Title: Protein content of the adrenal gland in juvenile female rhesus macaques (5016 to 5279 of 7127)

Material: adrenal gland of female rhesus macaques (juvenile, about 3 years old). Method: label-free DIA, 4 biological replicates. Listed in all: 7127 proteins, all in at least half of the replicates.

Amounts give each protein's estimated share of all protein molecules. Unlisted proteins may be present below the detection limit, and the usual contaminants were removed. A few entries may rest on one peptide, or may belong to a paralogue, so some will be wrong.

Gene or accession	Protein	Abundance (ppm)	Found in
DIP2B	Disco interacting B	5.9	3/4
EGK_04593	ITPR-interacting domain-containing protein	5.9	4/4
SLC15A4	Solute carrier family 15 member 4	5.9	3/4
POLG2	DNA polymerase subunit gamma-2	5.9	4/4
F6TS77		5.9	4/4
EFNB1	Ephrin-B1	5.9	3/4
DAAM2	Dishevelled associated activator of morphosis 2	5.9	4/4
ANKS1A	Ankyrin repeat and SAM domain-containing protein 1A	5.9	3/4
GNMT	Glycine N-methyltransferase	5.9	4/4
C14orf101	Transmembrane protein 260	5.9	2/4
NOP16	Nucleolar protein 16	5.9	3/4
F6TB74		5.9	3/4
OAS3	2'-5'-oligoadenylate synthase 3	5.9	4/4
RNF214	RING finger protein 214	5.9	3/4
A0A1D5RGN3		5.9	4/4
A0A1D5Q911		5.8	4/4
A0A1D5QS87		5.8	4/4
QTRT2	Queuine tRNA-ribosyltransferase accessory subunit 2	5.8	4/4
OAS2	2'-5' oligoadenylate synthase	5.8	4/4
FSTL1	Follistatin-related protein 1	5.8	4/4
ZW10	Centromere/kinetochore protein zw10 homolog	5.8	4/4
EGK_08379	Protein Njmu-R1	5.8	4/4
MAD1L1	Mitotic spindle assembly checkpoint protein MAD1	5.8	3/4
GEMIN5	Gem-associated protein 5	5.8	4/4
MEF2D	Myocyte enhancer factor 2D	5.8	4/4
LRRN4CL	LRRN4 C-terminal like	5.8	3/4
A0A1D5QXU6		5.8	4/4
SPOCK1	Testican-1	5.8	3/4
A0A1D5Q736		5.8	3/4
STX16	Syntaxin-16	5.8	4/4
HSPB8	Heat shock protein beta-8	5.8	4/4
SERPINE2	Glia-derived nexin	5.8	3/4
TMEM143	Transmembrane protein 143	5.8	4/4
XPC	p125	5.8	4/4
SLC38A11	Putative sodium-coupled neutral amino acid transporter 11	5.8	3/4
SYMPK	Symplekin	5.8	4/4
EVL	Ena/VASP-like protein	5.8	3/4
F7HDP8		5.8	3/4
A0A1D5QV07		5.8	4/4
DNAJC5	DnaJ homolog subfamily C member 5	5.8	3/4
A0A1D5Q3I6		5.8	4/4
SLTM	SAFB-like transcription modulator	5.8	4/4
A0A1D5QGY9		5.8	3/4
F6XAG6		5.8	4/4
IMPDH1	Inosine-5'-monophosphate dehydrogenase	5.8	4/4
NCKAP5L	NCK associated protein 5 like	5.8	3/4
TOR3A	Torsin-3A	5.8	3/4
GTF3C3	General transcription factor 3C polypeptide 3 isoform 1	5.8	4/4
H9FSM7		5.8	3/4
ENOSF1	Mitochondrial enolase superfamily member 1	5.8	3/4
H9FPF5		5.8	4/4
A0A1D5RCQ1		5.8	3/4
WDR45	WD repeat domain phosphoinositide-interacting protein 4	5.8	4/4
ATRN	Attractin	5.8	4/4
A0A1D5RGX4		5.8	4/4
PIK3R4	Phosphoinositide 3-kinase regulatory subunit 4	5.8	4/4
UBE2Q1	E2 ubiquitin-conjugating enzyme	5.7	3/4
P82317	Neutrophil defensin 2	5.7	3/4
CREBBP	histone acetyltransferase	5.7	3/4
TTC4	Tetratricopeptide repeat domain 4	5.7	3/4
TMEM175	Endosomal/lysosomal proton channel TMEM175	5.7	4/4
F7A8N0		5.7	3/4
F7GTZ5		5.7	4/4
RCN2	Reticulocalbin-2	5.7	4/4
ATE1	Arginyl-tRNA--protein transferase 1	5.7	4/4
TFE3	Transcription factor E3	5.7	4/4
SETD3	protein-histidine N-methyltransferase	5.7	4/4
A0A1D5QZB8		5.7	3/4
CASP10	Caspase 10	5.7	4/4
FNBP1	Formin binding protein 1	5.7	4/4
A0A1D5QIR0		5.7	4/4
YEATS4	YEATS domain-containing protein 4	5.7	4/4
AK6	Adenylate kinase isoenzyme 6	5.7	4/4
PGK2	Phosphoglycerate kinase	5.7	3/4
KIF1B	plus-end-directed kinesin ATPase	5.7	4/4
GUF1	GTP binding elongation factor GUF1	5.7	4/4
CERS4	Ceramide synthase 4	5.7	3/4
SLC17A5	Sialin	5.7	4/4
EXD2	Exonuclease 3'-5' domain-containing protein 2	5.7	4/4
A0A1D5RB34		5.7	4/4
DDB2	DNA damage-binding protein 2	5.7	3/4
A0A1D5RGK0		5.7	4/4
A0A1D5R561		5.7	4/4
ENPP4	Bis(5'-adenosyl)-triphosphatase ENPP4	5.7	4/4
NOP10	H/ACA ribonucleoprotein complex subunit 3	5.7	4/4
A0A1D5QPX1		5.7	3/4
ENPEP	Aminopeptidase	5.6	4/4
NT5DC3	5'-nucleotidase domain containing 3	5.6	3/4
SPOCK2	Testican-2	5.6	3/4
CPN2	Carboxypeptidase N subunit 2	5.6	4/4
VPS41	Vacuolar protein sorting-associated protein 41 homolog	5.6	4/4
AP1G2	AP-1 complex subunit gamma	5.6	3/4
NOSTRIN	Nitric oxide synthase trafficking	5.6	3/4
CHTOP	Chromatin target of PRMT1	5.6	4/4
ATXN3	ubiquitinyl hydrolase 1	5.6	4/4
TNRC18	Trinucleotide repeat containing 18	5.6	3/4
EGK_10277	Calcium homeostasis endoplasmic reticulum protein	5.6	4/4
A0A1D5QWJ0		5.6	4/4
DOCK8	Dedicator of cytokinesis 8	5.6	4/4
BCR	BCR activator of RhoGEF and GTPase	5.6	4/4
A0A1D5RA97		5.6	3/4
EGK_11518	MARVEL domain-containing protein	5.6	3/4
F7H436		5.6	3/4
GDAP2	Ganglioside-induced differentiation-associated protein 2	5.6	3/4
HABP4	Intracellular hyaluronan-binding protein 4	5.6	4/4
A0A1D5Q7Z2		5.6	3/4
TIMP3	Metalloproteinase inhibitor 3	5.6	3/4
A0A1D5RIV1		5.6	3/4
PAPLN	Papilin	5.6	4/4
EGK_18238	trans-L-3-hydroxyproline dehydratase	5.6	4/4
FOXRED1	FAD-dependent oxidoreductase domain-containing protein 1	5.6	3/4
DLG5	Discs large MAGUK scaffold protein 5	5.6	3/4
INTS12	Integrator complex subunit 12	5.6	4/4
SDF2L1	SDF2L1	5.6	4/4
EGK_20513	Eukaryotic peptide chain release factor GTP-binding subunit ERF3B	5.6	4/4
LRSAM1	E3 ubiquitin-protein ligase LRSAM1	5.6	3/4
PUM2	Pumilio RNA binding family member 2	5.6	4/4
F7A4L9		5.6	3/4
GTPBP3	5-taurinomethyluridine-[tRNA] synthase subunit GTPB3, mitochondrial	5.6	4/4
A0A1D5R3J1		5.6	3/4
A0A1D5QHH6		5.6	3/4
GPC6	Glypican 6	5.6	4/4
W5QVR7	Complement factor H-related 3-like protein	5.5	4/4
UBE2L6	E2 ubiquitin-conjugating enzyme	5.5	4/4
ATAT1	Chromosome 4 C6orf136 homolog	5.5	4/4
FMO3	Flavin-containing monooxygenase	5.5	4/4
B3GLCT	Beta-1,3-glucosyltransferase	5.5	4/4
BAIAP2L1	BAR/IMD domain-containing adapter protein 2-like 1	5.5	3/4
GCC2	GRIP and coiled-coil domain containing 2	5.5	4/4
ALAS1	5-aminolevulinate synthase	5.5	4/4
RAB39B	RAB39B, member RAS onco family	5.5	3/4
C8B	Complement component C8 beta chain	5.5	4/4
EGK_04479	Interferon-induced helicase C domain-containing protein 1	5.5	4/4
EGK_00434	Sodium/hydrogen exchanger	5.5	3/4
NUP85	Nuclear pore complex protein Nup85	5.5	4/4
NVL	Nuclear valosin-containing protein-like	5.5	3/4
PICALM	Phosphatidylinositol-binding clathrin assembly protein	5.5	4/4
CAMLG	Guided entry of tail-anchored proteins factor	5.5	3/4
JUP	Junction plakoglobin	5.5	4/4
COX20	Cytochrome c oxidase assembly protein COX20, mitochondrial	5.5	4/4
A0A1D5QXD5		5.5	3/4
A0A1D5QV17		5.5	4/4
PDS5A	PDS5 cohesin associated factor A	5.5	4/4
RB1	Retinoblastoma-associated protein	5.5	3/4
NPNT	Nephronectin	5.5	4/4
CLDN3	Claudin	5.5	3/4
SYNE2	Nesprin-2	5.5	4/4
PHF14	PHD finger protein 14	5.5	4/4
ZFYVE21	Zinc finger FYVE-type containing 21	5.5	3/4
RNASE4	Ribonuclease 4	5.5	4/4
COX17	Cytochrome c oxidase copper chaperone	5.5	4/4
A0A1D5Q566		5.5	4/4
CYLD	Ubiquitin carboxyl-terminal hydrolase CYLD	5.5	4/4
A0A1D5Q1H1		5.5	3/4
F6WRA7		5.5	3/4
C4H6orf89	Chromosome 4 C6orf89 homolog	5.5	4/4
GPALPP1	GPALPP motifs-containing protein 1	5.5	4/4
XYLB	Xylulose kinase	5.4	2/4
A0A1D5QEJ1		5.4	4/4
A0A1D5QAC7		5.4	4/4
F7G8C2	Glycerol-3-phosphate dehydrogenase [NAD(+)]	5.4	2/4
MORC3	MORC family CW-type zinc finger 3	5.4	3/4
NHEJ1	Non-homologous end-joining factor 1	5.4	3/4
P2RX4	P2X purinoceptor	5.4	3/4
F6S521		5.4	4/4
FYTTD1	UAP56-interacting factor	5.4	3/4
EGK_11784	PDZ GRASP-type domain-containing protein	5.4	3/4
A0A1D5Q9W9		5.4	4/4
HDDC3	Guanosine-3',5'-bis(diphosphate) 3'-pyrophosphohydrolase MESH1	5.4	4/4
A0A1D5QDD6		5.4	3/4
IL18	Interleukin-18	5.4	3/4
F7EX02		5.4	4/4
RAB38	Ras-related protein Rab	5.4	3/4
DMAP1	DNA methyltransferase 1-associated protein 1	5.4	4/4
MED15	Mediator of RNA polymerase II transcription subunit 15	5.4	3/4
A0A1D5QY03		5.4	3/4
SLCO2A1	Solute carrier organic anion transporter family member	5.4	3/4
MGRN1	E3 ubiquitin-protein ligase	5.4	3/4
A0A1D5QAG0		5.4	4/4
RNF213	E3 ubiquitin-protein ligase RNF213	5.4	4/4
MAPKAPK3	non-specific serine/threonine protein kinase	5.4	3/4
A0A1D5QEA3		5.4	4/4
NABP1	SOSS complex subunit B2	5.4	3/4
KTI12	Protein KTI12 homolog	5.4	4/4
CCDC132	Coiled-coil domain-containing protein 132 isoform a	5.4	4/4
SAP30BP	SAP30 binding protein	5.4	3/4
ARMH3	UPF0668 protein C10orf76	5.4	3/4
UBE2V1	Ubiquitin conjugating enzyme E2 V1	5.4	2/4
MIGA2	Mitoguardin 2	5.4	3/4
FIBP	FGF1 intracellular binding protein	5.4	4/4
EGK_13544	Solute carrier family 12 member 9	5.4	3/4
GTF2A2	Transcription initiation factor IIA subunit 2	5.4	4/4
MPZL1	Myelin protein zero like 1	5.4	3/4
MSRB2	Peptide-methionine (R)-S-oxide reductase	5.4	3/4
HEATR3	HEAT repeat-containing protein 3	5.4	4/4
PLCG1	1-phosphatidylinositol 4,5-bisphosphate phosphodiesterase gamma	5.4	4/4
S100A16	Protein S100	5.4	4/4
RCL1	RNA 3'-terminal phosphate cyclase-like protein	5.4	3/4
IKBIP	Inhibitor of nuclear factor kappa-B kinase-interacting protein isoform 2	5.4	4/4
ADORA2A	Cytospin-A	5.4	3/4
PTPRS	Receptor-type tyrosine-protein phosphatase S	5.4	4/4
EGK_16133	ATP-binding cassette sub-family E member 1	5.4	3/4
NT5C3B	5'-nucleotidase	5.4	4/4
LIPT2	Octanoyl-[acyl-carrier-protein]:protein N-octanoyltransferase LIPT2, mitochondrial	5.4	4/4
KATNAL1	Multifunctional fusion protein	5.3	3/4
A0A1D5QW66		5.3	4/4
MYL6B	Myosin light chain 6B	5.3	4/4
EGK_16311	succinate dehydrogenase	5.3	4/4
ZGPAT	Zinc finger CCCH-type with G patch domain-containing protein	5.3	3/4
MMAA	Metabolism of cobalamin associated A	5.3	4/4
DCUN1D5	DCN1-like protein	5.3	4/4
UBR3	E3 ubiquitin-protein ligase	5.3	3/4
GUCY1A1	Guanylate cyclase soluble subunit alpha-1	5.3	4/4
ITGA7	Integrin subunit alpha 7	5.3	4/4
COMMD8	COMM domain containing 8	5.3	4/4
PTGS1	Prostaglandin G/H synthase 1	5.3	4/4
LRCH4	Leucine-rich repeat and calponin homology domain-containing protein 4	5.3	3/4
CALU	Calumenin	5.3	4/4
SRCAP	Snf2 related CREBBP activator protein	5.3	4/4
F7HHU3		5.3	4/4
A0A1D5QU37		5.3	3/4
MBLAC1	Metallo-beta-lactamase domain-containing protein 1	5.3	3/4
STK25	non-specific serine/threonine protein kinase	5.3	4/4
TAF6	Transcription initiation factor TFIID subunit 6	5.3	4/4
SERINC1	Serine incorporator 1	5.3	3/4
A9UKW2	Broad substrate specificity ATP-binding cassette transporter ABCG2	5.3	4/4
STXBP5	Syntaxin-binding protein 5	5.3	3/4
ADSSL1	Adenylosuccinate synthetase isozyme 1	5.3	4/4
EGK_17525	Paracingulin	5.3	4/4
OSBPL2	Oxysterol-binding protein	5.3	3/4
A0A2Z4BXJ8	Tumor necrosis factor receptor superfamily member 5	5.3	3/4
I2CVM6		5.3	4/4
NEGR1	Neuronal growth regulator 1	5.3	4/4
RALGAPA1	Ral GTPase activating protein catalytic subunit alpha 1	5.3	4/4
TSC2	Tuberin	5.3	4/4
MICU1	Calcium uptake protein 1, mitochondrial	5.3	3/4
ABL1	Tyrosine-protein kinase	5.3	4/4
KIAA2013	KIAA2013	5.3	4/4
ZCCHC3	Zinc finger CCHC-type containing 3	5.3	4/4
RASSF1	Ras association domain-containing protein 1	5.3	3/4
F6VVJ2		5.3	3/4
MX1	Interferon-induced GTP-binding protein Mx1	5.2	3/4
FGF2	Fibroblast growth factor	5.2	4/4
INTS4	Integrator complex subunit 4	5.2	3/4
A0A1D5Q0B6		5.2	4/4
MAPK8IP3	C-Jun-amino-terminal kinase-interacting protein 3	5.2	3/4
ENTPD5	nucleoside diphosphate phosphatase	5.2	4/4
IGF1R	Tyrosine-protein kinase receptor	5.2	3/4
MTG2	Mitochondrial ribosome-associated GTPase 2	5.2	4/4
F7HTW4		5.2	3/4
TAMM41	Phosphatidate cytidylyltransferase, mitochondrial	5.2	3/4
ATL1	Atlastin-1	5.2	3/4
ISLR	Immunoglobulin superfamily containing leucine-rich repeat protein	5.2	4/4
F6RPS6		5.2	4/4
EGK_13950	ELK domain-containing protein	5.2	4/4
JAM2	Junctional adhesion molecule B	5.2	4/4
QRSL1	Glutamyl-tRNA(Gln) amidotransferase subunit A, mitochondrial	5.2	4/4
SYNE3	Nesprin-3	5.2	4/4
CAMK4	Calcium/calmodulin-dependent protein kinase type IV	5.2	4/4
DHX36	ATP-dependent DNA/RNA helicase DHX36	5.2	3/4
A0A1D5R3S2		5.2	3/4
STX10	Syntaxin 10	5.2	3/4
TYW5	tRNA wybutosine-synthesizing protein 5	5.2	3/4
A0A1D5QNV5		5.2	4/4